== appl1, DCC-interacting protein 13-alpha in Danio rerio [A0A8M9PV15] ==

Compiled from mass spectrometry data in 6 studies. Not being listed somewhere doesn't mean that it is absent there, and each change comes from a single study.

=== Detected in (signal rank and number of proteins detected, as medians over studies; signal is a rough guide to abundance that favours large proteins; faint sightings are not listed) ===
- embryo — rank 630 of 7700 (1 study)
- ventricle — rank 1400 of 5000 (1 study)
- atrium — rank 1500 of 5300 (1 study)
- sperm — rank 2100 of 4700 (1 study)
- PAC2 cells — rank 2600 of 6400 (1 study)
- liver — rank 2900 of 5200 (1 study)
- larval trunk — rank 3300 of 6800 (1 study)

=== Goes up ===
- zebrafish PAC2 embryonic cell line cultured cells | day 14 (stationary phase) vs day 8 (exponential phase) | 1.8× (n=4)
- zebrafish PAC2 embryonic cell line cultured cells | day 28 (late stationary phase) vs day 4 (early exponential phase) | 3.6× (n=3)
- zebrafish PAC2 embryonic cell line cultured cells | day 18 (early stationary phase) vs day 7 (mid-exponential phase) | 2.8× (n=3)